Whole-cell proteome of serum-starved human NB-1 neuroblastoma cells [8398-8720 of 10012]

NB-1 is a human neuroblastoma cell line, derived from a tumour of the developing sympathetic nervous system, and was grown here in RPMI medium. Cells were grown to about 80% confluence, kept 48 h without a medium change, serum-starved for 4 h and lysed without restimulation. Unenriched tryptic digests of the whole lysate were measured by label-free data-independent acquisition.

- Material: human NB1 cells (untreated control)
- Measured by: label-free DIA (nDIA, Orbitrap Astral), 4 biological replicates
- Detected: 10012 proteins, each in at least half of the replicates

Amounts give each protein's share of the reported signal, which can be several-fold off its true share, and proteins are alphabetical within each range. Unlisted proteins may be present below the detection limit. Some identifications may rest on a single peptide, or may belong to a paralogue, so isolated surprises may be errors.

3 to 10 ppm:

| gene | accession | protein name |
| --- | --- | --- |
| ADAM23 | O75077 | Disintegrin and metalloproteinase domain-containing protein 23 |
| ADAT2 | Q7Z6V5 | tRNA-specific adenosine deaminase 2 |
| ADCK1 | Q86TW2 | AarF domain-containing protein kinase 1 |
| ADGRA3 | Q8IWK6 | Adhesion G protein-coupled receptor A3 |
| AJUBA | Q96IF1 | LIM domain-containing protein ajuba |
| ALG14 | Q96F25 | UDP-N-acetylglucosamine transferase subunit ALG14 |
| AMN1 | Q8IY45 | Protein AMN1 homolog |
| ANAPC13 | Q9BS18 | Anaphase-promoting complex subunit 13 |
| ANKRD13B | Q86YJ7 | Ankyrin repeat domain-containing protein 13B |
| ANKRD39 | Q53RE8 | Ankyrin repeat domain-containing protein 39 |
| APOBEC3C | Q9NRW3 | DNA dC->dU-editing enzyme APOBEC-3C |
| ARHGAP10 | A1A4S6 | Rho GTPase-activating protein 10 |
| ARSD | P51689 | Arylsulfatase D |
| ASB7 | Q9H672 | Ankyrin repeat and SOCS box protein 7 |
| ASPHD1 | Q5U4P2 | Aspartate beta-hydroxylase domain-containing protein 1 |
| ASTN2 | O75129 | Astrotactin-2 |
| ATG4A | Q8WYN0 | Cysteine protease ATG4A |
| AZI2 | Q9H6S1 | 5-azacytidine-induced protein 2 |
| B3GNT2 | Q9NY97 | N-acetyllactosaminide beta-1,3-N-acetylglucosaminyltransferase 2 |
| BBS2 | Q9BXC9 | BBSome complex member BBS2 |
| BEGAIN | Q9BUH8 | Brain-enriched guanylate kinase-associated protein |
| C2CD3 | Q4AC94 | C2 domain-containing protein 3 |
| C3orf18 | Q9UK00 | Uncharacterized protein C3orf18 |
| C4orf33 | Q8N1A6 | UPF0462 protein C4orf33 |
| CBARP | Q8N350 | Voltage-dependent calcium channel beta subunit-associated regulatory protein |
| CBFA2T2 | O43439 | Protein CBFA2T2 |
| CBX7 | O95931 | Chromobox protein homolog 7 |
| CCDC168 | Q8NDH2 | Leucine-rich repeat transmembrane protein CCDC168 |
| CCNL2 | Q96S94 | Cyclin-L2 |
| CD248 | Q9HCU0 | Endosialin |
| CDKN2D | P55273 | Cyclin-dependent kinase 4 inhibitor D |
| CDPF1 | Q6NVV7 | Cysteine-rich DPF motif domain-containing protein 1 |
| CELF5 | Q8N6W0 | CUGBP Elav-like family member 5 |
| CENPA | P49450 | Histone H3-like centromeric protein A |
| CEP57L1 | Q8IYX8 | Centrosomal protein CEP57L1 |
| CEP83 | Q9Y592 | Centrosomal protein of 83 kDa |
| CEP85L | Q5SZL2 | Centrosomal protein of 85 kDa-like |
| CEP95 | Q96GE4 | Centrosomal protein of 95 kDa |
| CMIP | Q8IY22 | C-Maf-inducing protein |
| CNK3/IPCEF1 | G9CGD6 | CNK3/IPCEF1 fusion protein |
| COA8 | Q96IL0 | Cytochrome c oxidase assembly factor 8 |
| COL1A2 | P08123 | Collagen alpha-2(I) chain |
| CRAMP1 | Q96RY5 | Protein cramped-like |
| CREG1 | O75629 | Protein CREG1 |
| CRPPA | A4D126 | D-ribitol-5-phosphate cytidylyltransferase |
| CSRNP2 | Q9H175 | Cysteine/serine-rich nuclear protein 2 |
| CUX2 | O14529 | Homeobox protein cut-like 2 |
| CXCR4 | P61073 | C-X-C chemokine receptor type 4 |
| CYB5D2 | Q8WUJ1 | Neuferricin |
| DACT3 | Q96B18 | Dapper homolog 3 |
| DDIT4 | Q9NX09 | DNA damage-inducible transcript 4 protein |
| DMWD | Q09019 | Dystrophia myotonica WD repeat-containing protein |
| DNAJC14 | Q6Y2X3 | DnaJ homolog subfamily C member 14 |
| DYNC1I1 | O14576 | Cytoplasmic dynein 1 intermediate chain 1 |
| DYNC2I1 | Q8WVS4 | Cytoplasmic dynein 2 intermediate chain 1 |
| EDEM2 | Q9BV94 | ER degradation-enhancing alpha-mannosidase-like protein 2 |
| ELOVL4 | Q9GZR5 | Very long chain fatty acid elongase 4 |
| EMILIN3 | Q9NT22 | EMILIN-3 |
| ENTPD5 | O75356 | Nucleoside diphosphate phosphatase ENTPD5 |
| EOLA1 | Q8TE69 | Protein EOLA1 |
| EPHX4 | Q8IUS5 | Epoxide hydrolase 4 |
| ERCC8 | Q13216 | DNA excision repair protein ERCC-8 |
| F2R | P25116 | Proteinase-activated receptor 1 |
| FAM110B | Q8TC76 | Protein FAM110B |
| FAM20C | Q8IXL6 | Extracellular serine/threonine protein kinase FAM20C |
| FAM219A | Q8IW50 | Protein FAM219A |
| FAM53C | Q9NYF3 | Protein FAM53C |
| FANCE | Q9HB96 | Fanconi anemia group E protein |
| FBXO5 | Q9UKT4 | F-box only protein 5 |
| FDX2 | Q6P4F2 | Ferredoxin-2, mitochondrial |
| FGD6 | Q6ZV73 | FYVE, RhoGEF and PH domain-containing protein 6 |
| FGF2 | P09038 | Fibroblast growth factor 2 |
| FMNL1 | O95466 | Formin-like protein 1 |
| FOXC1 | Q12948 | Forkhead box protein C1 |
| FRMD6 | Q96NE9 | FERM domain-containing protein 6 |
| FRS3 | O43559 | Fibroblast growth factor receptor substrate 3 |
| FYCO1 | Q9BQS8 | FYVE and coiled-coil domain-containing protein 1 |
| FZR1 | Q9UM11 | Fizzy-related protein homolog |
| GALNS | P34059 | N-acetylgalactosamine-6-sulfatase |
| GALNT13 | Q8IUC8 | Polypeptide N-acetylgalactosaminyltransferase 13 |
| GCAT | O75600 | 2-amino-3-ketobutyrate coenzyme A ligase, mitochondrial |
| GDF11 | O95390 | Growth/differentiation factor 11 |
| GJC1 | P36383 | Gap junction gamma-1 protein |
| GMCL1 | Q96IK5 | Germ cell-less protein-like 1 |
| GOLGA7B | Q2TAP0 | Golgin subfamily A member 7B |
| GPR155 | Q7Z3F1 | Lysosomal cholesterol signaling protein |
| GRIP1 | Q9Y3R0 | Glutamate receptor-interacting protein 1 |
| HDAC9 | Q9UKV0 | Histone deacetylase 9 |
| HDX | Q7Z353 | Highly divergent homeobox |
| HERPUD1 | Q15011 | Homocysteine-responsive endoplasmic reticulum-resident ubiquitin-like domain member 1 protein |
| HHAT | Q5VTY9 | Protein-cysteine N-palmitoyltransferase HHAT |
| HOMER2 | Q9NSB8 | Homer protein homolog 2 |
| HOXC9 | P31274 | Homeobox protein Hox-C9 |
| HROB | Q8N3J3 | Homologous recombination OB-fold protein |
| HS3ST3B1 | Q9Y662 | Heparan sulfate glucosamine 3-O-sulfotransferase 3B1 |
| IFFO1 | Q0D2I5 | Non-homologous end joining factor IFFO1 |
| IFT46 | Q9NQC8 | Intraflagellar transport protein 46 homolog |
| IPMK | Q8NFU5 | Inositol polyphosphate multikinase |
| ISLR2 | Q6UXK2 | Immunoglobulin superfamily containing leucine-rich repeat protein 2 |
| ITPKA | P23677 | Inositol-trisphosphate 3-kinase A |
| ITPRIPL1 | Q6GPH6 | Inositol 1,4,5-trisphosphate receptor-interacting protein-like 1 |
| JADE2 | Q9NQC1 | E3 ubiquitin-protein ligase Jade-2 |
| JAG2 | Q9Y219 | Protein jagged-2 |
| JPH3 | Q8WXH2 | Junctophilin-3 |
| KAZN | Q674X7 | Kazrin |
| KCNN3 | Q9UGI6 | Small conductance calcium-activated potassium channel protein 3 |
| KDM4C | Q9H3R0 | Lysine-specific demethylase 4C |
| KLHL18 | O94889 | Kelch-like protein 18 |
| L3HYPDH | Q96EM0 | Trans-3-hydroxy-L-proline dehydratase |
| LAMA5 | O15230 | Laminin subunit alpha-5 |
| LARP1B | Q659C4 | La-related protein 1B |
| LEPROTL1 | O95214 | Leptin receptor overlapping transcript-like 1 |
| LIMS3/LIMS4 | P0CW19 | LIM and senescent cell antigen-like-containing domain protein 3 |
| LIN37 | Q96GY3 | Protein lin-37 homolog |
| LNX2 | Q8N448 | Ligand of Numb protein X 2 |
| LRIG2 | O94898 | Leucine-rich repeats and immunoglobulin-like domains protein 2 |
| LRP4 | O75096 | Low-density lipoprotein receptor-related protein 4 |
| LUM | P51884 | Lumican |
| LYRM1 | O43325 | LYR motif-containing protein 1 |
| MAP3K9 | P80192 | Mitogen-activated protein kinase kinase kinase 9 |
| MARVELD1 | Q9BSK0 | MARVEL domain-containing protein 1 |
| MAST3 | O60307 | Microtubule-associated serine/threonine-protein kinase 3 |
| MFSD14A | Q96MC6 | Hippocampus abundant transcript 1 protein |
| MFSD8 | Q8NHS3 | Major facilitator superfamily domain-containing protein 8 |
| MIB2 | Q96AX9 | E3 ubiquitin-protein ligase MIB2 |
| MICALL2 | Q8IY33 | MICAL-like protein 2 |
| MIER3 | Q7Z3K6 | Mesoderm induction early response protein 3 |
| MLX | Q9UH92 | Max-like protein X |
| MOSPD3 | O75425 | Motile sperm domain-containing protein 3 |
| MPHOSPH9 | Q99550 | M-phase phosphoprotein 9 |
| MPND | Q8N594 | MPN domain-containing protein |
| MPPE1 | Q53F39 | Metallophosphoesterase 1 |
| MSANTD4 | Q8NCY6 | Myb/SANT-like DNA-binding domain-containing protein 4 |
| MSANTD7 | A0A1W2PQ72 | Myb/SANT-like DNA-binding domain-containing protein 7 |
| MTRF1 | O75570 | Peptide chain release factor 1, mitochondrial |
| NAA60 | Q9H7X0 | N-alpha-acetyltransferase 60 |
| NEURL1B | A8MQ27 | E3 ubiquitin-protein ligase NEURL1B |
| NIN | Q8N4C6 | Ninein |
| NMU | P48645 | Neuromedin-U |
| NTNG1 | Q9Y2I2 | Netrin-G1 |
| NUFIP1 | Q9UHK0 | FMR1-interacting protein NUFIP1 |
| PAFAH2 | Q99487 | Platelet-activating factor acetylhydrolase 2, cytoplasmic |
| PBLD | P30039 | Phenazine biosynthesis-like domain-containing protein |
| PCDHA8 | Q9Y5H6 | Protocadherin alpha-8 |
| PCOLCE | Q15113 | Procollagen C-endopeptidase enhancer 1 |
| PDE1B | Q01064 | Dual specificity calcium/calmodulin-dependent 3',5'-cyclic nucleotide phosphodiesterase 1B |
| PDZD2 | O15018 | PDZ domain-containing protein 2 |
| PET117 | Q6UWS5 | Protein PET117 homolog, mitochondrial |
| PHETA1 | Q8N4B1 | Sesquipedalian-1 |
| PHF12 | Q96QT6 | PHD finger protein 12 |
| PIGA | P37287 | Phosphatidylinositol N-acetylglucosaminyltransferase subunit A |
| PIGX | Q8TBF5 | GPI alpha-1,4-mannosyltransferase I, stabilizing subunit |
| PIK3CB | P42338 | Phosphatidylinositol 4,5-bisphosphate 3-kinase catalytic subunit beta isoform |
| PIK3R3 | Q92569 | Phosphatidylinositol 3-kinase regulatory subunit gamma |
| PLXNB1 | O43157 | Plexin-B1 |
| POLI | Q9UNA4 | DNA polymerase iota |
| PRDM11 | Q9NQV5 | PR domain-containing protein 11 |
| PRELID1 | Q9Y255 | PRELI domain-containing protein 1, mitochondrial |
| PTPDC1 | A2A3K4 | Protein tyrosine phosphatase domain-containing protein 1 |
| PWWP3A | Q2TAK8 | PWWP domain-containing DNA repair factor 3A |
| RAB11FIP5 | Q9BXF6 | Rab11 family-interacting protein 5 |
| RAB9B | Q9NP90 | Ras-related protein Rab-9B |
| RALGAPA2 | Q2PPJ7 | Ral GTPase-activating protein subunit alpha-2 |
| RALGDS | Q12967 | Ral guanine nucleotide dissociation stimulator |
| RBL2 | Q08999 | Retinoblastoma-like protein 2 |
| RBM23 | Q86U06 | Probable RNA-binding protein 23 |
| RFX2 | P48378 | DNA-binding protein RFX2 |
| RGS19 | P49795 | Regulator of G-protein signaling 19 |
| RHBDD3 | Q9Y3P4 | Rhomboid domain-containing protein 3 |
| RNF10 | Q8N5U6 | E3 ubiquitin-protein ligase RNF10 |
| RNF112 | Q9ULX5 | RING finger protein 112 |
| RNF115 | Q9Y4L5 | E3 ubiquitin-protein ligase RNF115 |
| RNF167 | Q9H6Y7 | E3 ubiquitin-protein ligase RNF167 |
| RNF187 | Q5TA31 | E3 ubiquitin-protein ligase RNF187 |
| RNF216 | Q9NWF9 | E3 ubiquitin-protein ligase RNF216 |
| RNFT2 | Q96EX2 | E3 ubiquitin-protein ligase RNFT2 |
| RPS6KA6 | Q9UK32 | Ribosomal protein S6 kinase alpha-6 |
| RTKN2 | Q8IZC4 | Rhotekin-2 |
| RTL10 | Q7L3V2 | Protein Bop |
| SCLT1 | Q96NL6 | Sodium channel and clathrin linker 1 |
| SEMA3C | Q99985 | Semaphorin-3C |
| SEMA4F | O95754 | Semaphorin-4F |
| SIAH1 | Q8IUQ4 | E3 ubiquitin-protein ligase SIAH1 |
| SIMC1 | Q8NDZ2 | SUMO-interacting motif-containing protein 1 |
| SLC23A2 | Q9UGH3 | Solute carrier family 23 member 2 |
| SLC25A53 | Q5H9E4 | Solute carrier family 25 member 53 |
| SLC39A1 | Q9NY26 | Zinc transporter ZIP1 |
| SLCO4A1 | Q96BD0 | Solute carrier organic anion transporter family member 4A1 |
| SMDT1 | Q9H4I9 | Essential MCU regulator, mitochondrial |
| SSTR2 | P30874 | Somatostatin receptor type 2 |
| SSX2IP | Q9Y2D8 | Afadin- and alpha-actinin-binding protein |
| ST8SIA2 | Q92186 | Alpha-2,8-sialyltransferase 8B |
| STAC2 | Q6ZMT1 | SH3 and cysteine-rich domain-containing protein 2 |
| STYX | Q8WUJ0 | Serine/threonine/tyrosine-interacting protein |
| SUGCT | Q9HAC7 | Succinyl-CoA:glutarate CoA-transferase |
| SUPT3H | O75486 | Transcription initiation protein SPT3 homolog |
| SVOP | Q8N4V2 | Synaptic vesicle 2-related protein |
| TAF1B | Q53T94 | TATA box-binding protein-associated factor RNA polymerase I subunit B |
| TBC1D29P | Q9UFV1 | Putative TBC1 domain family member 29 |
| TCN2 | P20062 | Transcobalamin-2 |
| TEAD4 | Q15561 | Transcriptional enhancer factor TEF-3 |
| TET1 | Q8NFU7 | Methylcytosine dioxygenase TET1 |
| THBS4 | P35443 | Thrombospondin-4 |
| THUMPD2 | Q9BTF0 | U6 snRNA (guanine-N(2))-methyltransferase THUMPD2 |
| TINF2 | Q9BSI4 | TERF1-interacting nuclear factor 2 |
| TMEM127 | O75204 | Transmembrane protein 127 |
| TMEM161A | Q9NX61 | Transmembrane protein 161A |
| TMEM17 | Q86X19 | Transmembrane protein 17 |
| TRAK1 | Q9UPV9 | Trafficking kinesin-binding protein 1 |
| TRIM38 | O00635 | E3 ubiquitin-protein ligase TRIM38 |
| TRIM41 | Q8WV44 | E3 ubiquitin-protein ligase TRIM41 |
| TSC22D2 | O75157 | TSC22 domain family protein 2 |
| TSPYL2 | Q9H2G4 | Testis-specific Y-encoded-like protein 2 |
| TTC3 | P53804 | E3 ubiquitin-protein ligase TTC3 |
| TUBE1 | Q9UJT0 | Tubulin epsilon chain |
| TXNDC11 | Q6PKC3 | Thioredoxin domain-containing protein 11 |
| UHMK1 | Q8TAS1 | Serine/threonine-protein kinase Kist |
| USP1 | O94782 | Ubiquitin carboxyl-terminal hydrolase 1 |
| USP30 | Q70CQ3 | Ubiquitin carboxyl-terminal hydrolase 30 |
| UVSSA | Q2YD98 | UV-stimulated scaffold protein A |
| XYLT2 | Q9H1B5 | Xylosyltransferase 2 |
| ZBTB38 | Q8NAP3 | Zinc finger and BTB domain-containing protein 38 |
| ZBTB4 | Q9P1Z0 | Zinc finger and BTB domain-containing protein 4 |
| ZBTB41 | Q5SVQ8 | Zinc finger and BTB domain-containing protein 41 |
| ZBTB9 | Q96C00 | Zinc finger and BTB domain-containing protein 9 |
| ZC4H2 | Q9NQZ6 | Zinc finger C4H2 domain-containing protein |
| ZDHHC18 | Q9NUE0 | Palmitoyltransferase ZDHHC18 |
| ZDHHC21 | Q8IVQ6 | Palmitoyltransferase ZDHHC21 |
| ZDHHC4 | Q9NPG8 | Palmitoyltransferase ZDHHC4 |
| ZFAND3 | Q9H8U3 | AN1-type zinc finger protein 3 |
| ZFHX2 | Q9C0A1 | Zinc finger homeobox protein 2 |
| ZFP1 | Q6P2D0 | Zinc finger protein 1 homolog |
| ZGRF1 | Q86YA3 | 5'-3' DNA helicase ZGRF1 |
| ZNF131 | P52739 | Zinc finger protein 131 |
| ZNF391 | Q9UJN7 | Zinc finger protein 391 |
| ZNF446 | Q9NWS9 | Zinc finger protein 446 |
| ZNF625 | Q96I27 | Zinc finger protein 625 |
| ZNF654 | Q8IZM8 | Zinc finger protein 654 |
| ZNF664 | Q8N3J9 | Zinc finger protein 664 |
| ZNF770 | Q6IQ21 | Zinc finger protein 770 |
| ZNF777 | Q9ULD5 | Zinc finger protein 777 |
| ZRSR2 | Q15696 | U2 small nuclear ribonucleoprotein auxiliary factor 35 kDa subunit-related protein 2 |

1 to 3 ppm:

| gene name | protein id | description |
| --- | --- | --- |
| ABCD4 | O14678 | Lysosomal cobalamin transporter ABCD4 |
| ADCY7 | P51828 | Adenylate cyclase type 7 |
| AMACR | Q9UHK6 | Alpha-methylacyl-CoA racemase |
| ARC | Q7LC44 | Activity-regulated cytoskeleton-associated protein |
| ATRAID | Q6UW56 | All-trans retinoic acid-induced differentiation factor |
| BSN | Q9UPA5 | Protein bassoon |
| C18orf21 | Q32NC0 | UPF0711 protein C18orf21 |
| C2CD2 | Q9Y426 | C2 domain-containing protein 2 |
| CASZ1 | Q86V15 | Zinc finger protein castor homolog 1 |
| CCDC9B | Q6ZUT6 | Coiled-coil domain-containing protein 9B |
| CEP295 | Q9C0D2 | Centrosomal protein of 295 kDa |
| CHSY3 | Q70JA7 | Chondroitin sulfate synthase 3 |
| CLOCK | O15516 | Circadian locomoter output cycles protein kaput |
| COCH | O43405 | Cochlin |
| CPZ | Q66K79 | Carboxypeptidase Z |
| DMTF1 | Q9Y222 | Cyclin-D-binding Myb-like transcription factor 1 |
| DZIP1 | Q86YF9 | Cilium assembly protein DZIP1 |
| EN1 | Q05925 | Homeobox protein engrailed-1 |
| FAM163A | Q96GL9 | Protein FAM163A |
| FAM200C | Q8IZ13 | Protein FAM200C |
| FLRT1 | Q9NZU1 | Leucine-rich repeat transmembrane protein FLRT1 |
| G2E3 | Q7L622 | G2/M phase-specific E3 ubiquitin-protein ligase |
| INSRR | P14616 | Insulin receptor-related protein |
| IRF9 | Q00978 | Interferon regulatory factor 9 |
| KIF5A | Q12840 | Kinesin heavy chain isoform 5A |
| KLHL8 | Q9P2G9 | Kelch-like protein 8 |
| LLGL2 | Q6P1M3 | LLGL scribble cell polarity complex component 2 |
| LRRC45 | Q96CN5 | Leucine-rich repeat-containing protein 45 |
| MAML3 | Q96JK9 | Mastermind-like protein 3 |
| MBNL3 | Q9NUK0 | Muscleblind-like protein 3 |
| MIIP | Q5JXC2 | Migration and invasion-inhibitory protein |
| MTURN | Q8N3F0 | Maturin |
| MYSM1 | Q5VVJ2 | Deubiquitinase MYSM1 |
| NCOA4 | Q13772 | Nuclear receptor coactivator 4 |
| NMNAT2 | Q9BZQ4 | Nicotinamide/nicotinic acid mononucleotide adenylyltransferase 2 |
| NMRAL1 | Q9HBL8 | NmrA-like family domain-containing protein 1 |
| NR1H2 | P55055 | Oxysterols receptor LXR-beta |
| OTX1 | P32242 | Homeobox protein OTX1 |
| PCDHB16 | Q9NRJ7 | Protocadherin beta-16 |
| PCSK6 | P29122 | Proprotein convertase subtilisin/kexin type 6 |
| PLAAT3 | P53816 | Phospholipase A and acyltransferase 3 |
| PLK4 | O00444 | Serine/threonine-protein kinase PLK4 |
| PRMT2 | P55345 | Protein arginine N-methyltransferase 2 |
| PROS1 | P07225 | Vitamin K-dependent protein S |
| PROSER3 | Q2NL68 | Proline and serine-rich protein 3 |
| RASSF3 | Q86WH2 | Ras association domain-containing protein 3 |
| RFWD3 | Q6PCD5 | E3 ubiquitin-protein ligase RFWD3 |
| RITA1 | Q96K30 | RBPJ-interacting and tubulin-associated protein 1 |
| RPAIN | Q86UA6 | RPA-interacting protein |
| SECISBP2 | Q96T21 | Selenocysteine insertion sequence-binding protein 2 |
| SLC25A39 | Q9BZJ4 | Mitochondrial glutathione transporter SLC25A39 |
| SLC29A4 | Q7RTT9 | Equilibrative nucleoside transporter 4 |
| SLC2A8 | Q9NY64 | Solute carrier family 2, facilitated glucose transporter member 8 |
| SLX4 | Q8IY92 | Structure-specific endonuclease subunit SLX4 |
| SLX4IP | Q5VYV7 | Protein SLX4IP |
| SMIM13 | P0DJ93 | Small integral membrane protein 13 |
| SMPD2 | O60906 | Sphingomyelin phosphodiesterase 2 |
| SOX12 | O15370 | Transcription factor SOX-12 |
| SPRED2 | Q7Z698 | Sprouty-related, EVH1 domain-containing protein 2 |
| STIL | Q15468 | SCL-interrupting locus protein |
| STK35 | Q8TDR2 | Serine/threonine-protein kinase 35 |
| TFDP3 | Q5H9I0 | Transcription factor Dp family member 3 |
| THAP9 | Q9H5L6 | DNA transposase THAP9 |
| TLNRD1 | Q9H1K6 | Talin rod domain-containing protein 1 |
| TMCC2 | O75069 | Transmembrane and coiled-coil domains protein 2 |
| TMCO6 | Q96DC7 | Transmembrane and coiled-coil domain-containing protein 6 |
| TMEM100 | Q9NV29 | Transmembrane protein 100 |
| TNK2 | Q07912 | Activated CDC42 kinase 1 |
| TRIM35 | Q9UPQ4 | E3 ubiquitin-protein ligase TRIM35 |
| TVP23B | Q9NYZ1 | Golgi apparatus membrane protein TVP23 homolog B |
| VCAM1 | P19320 | Vascular cell adhesion protein 1 |
| WSB2 | Q9NYS7 | WD repeat and SOCS box-containing protein 2 |
| ZFP37 | Q9Y6Q3 | Zinc finger protein 37 homolog |
| ZNF277 | Q9NRM2 | Zinc finger protein 277 |
| ZNF3 | P17036 | Zinc finger protein 3 |
| ZNF669 | Q96BR6 | Zinc finger protein 669 |
| ZNF688 | P0C7X2 | Zinc finger protein 688 |
| ZNF696 | Q9H7X3 | Zinc finger protein 696 |
| ZRANB3 | Q5FWF4 | DNA annealing helicase and endonuclease ZRANB3 |
| ZSCAN25 | Q6NSZ9 | Zinc finger and SCAN domain-containing protein 25 |
| ZUP1 | Q96AP4 | Zinc finger-containing ubiquitin peptidase 1 |